ELMO domain-containing protein 1 (Elmod1), Mus musculus

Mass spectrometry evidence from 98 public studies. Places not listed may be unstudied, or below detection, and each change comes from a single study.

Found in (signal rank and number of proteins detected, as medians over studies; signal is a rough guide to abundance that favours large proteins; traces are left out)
- cultured hippocampal neurons [rank 1400 of 4400 (1 study)]
- frontal cortex [rank 1700 of 5400 (2 studies, 1300 to 2100)]
- striatum [rank 2000 of 6100 (6 studies, 1600 to 2400)]
- cortex [rank 2300 of 5400 (2 studies, 2100 to 2500)]
- primary neurons [rank 3300 of 9200 (1 study)]
- nucleus accumbens [rank 2200 of 3600 (2 studies, 1200 to 3200)]
- brain [rank 2900 of 6000 (26 studies, middle half 2500 to 3300)]
- neural retina [rank 3000 of 6200 (2 studies, 2300 to 3600)]
- hippocampus [rank 2600 of 4800 (27 studies, middle half 2100 to 2900)]
- prefrontal cortex [rank 3000 of 6200 (3 studies, 3000 to 3300)]
- hippocampal neurons [rank 3200 of 7300 (2 studies, 3100 to 3300)]
- retina [rank 2800 of 5300 (4 studies, 2600 to 4300)]
- corpus callosum [rank 2700 of 5100 (2 studies)]
- mixed forebrain culture [rank 2200 of 3300 (1 study)]
- cortical neurons [rank 3100 of 6000 (5 studies, 2600 to 4500)]
- cerebral cortex [rank 3300 of 6600 (9 studies, middle half 2800 to 3600)]
- forebrain excitatory neurons [rank 2800 of 4700 (1 study)]
- dentate gyrus granule cell layer [rank 2500 of 3700 (1 study)]
- hippocampal CA pyramidal cell layer [rank 2500 of 3800 (1 study)]
- cortico-hippocampal neurons [rank 2600 of 4000 (1 study)]
- cerebellum [rank 3500 of 6300 (6 studies, 1600 to 4500)]
- thalamus [rank 4900 of 8800 (1 study)]
- liver [rank 4800 of 8100 (2 studies, 3600 to 6100)]
- kidney [rank 6800 of 11000 (1 study)]

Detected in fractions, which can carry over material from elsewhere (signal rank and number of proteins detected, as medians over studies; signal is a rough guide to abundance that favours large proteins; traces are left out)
- striatum, synaptosomes [rank 1700 of 7800 (1 study)]
- hippocampus, synaptosomes [rank 1900 of 8100 (1 study)]
- cerebral cortex, synaptosomes [rank 2100 of 8100 (1 study)]

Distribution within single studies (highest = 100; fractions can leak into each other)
- brain 100, liver 56, kidney 40
- brain 100
- dorsal spinal cord 100, dorsal root ganglion 15

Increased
- 4 weeks vs 1 week of age — brain of C57BL/6J mice — 1.6× (n=9)

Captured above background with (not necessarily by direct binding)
- anti-α1 IP vs anti-Gria2/3 control IP — immunoprecipitates from mouse hippocampus extract — 2.7× (n=4)

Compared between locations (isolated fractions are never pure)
- isolated brain endothelial cells vs full brain tissue — Mus musculus — 14× lower (n=4)
- dorsal spinal cord vs dorsal root ganglia — Mus musculus — 6.6× higher (n=6)
- kidney vs brain — Mus musculus — 2.8× lower (n=2)
- kidney vs brain — Mus musculus — 2.5× lower (n=2)
- liver vs brain — Mus musculus — 1.9× lower (n=2)
- liver vs brain — Mus musculus — 1.8× lower (n=2)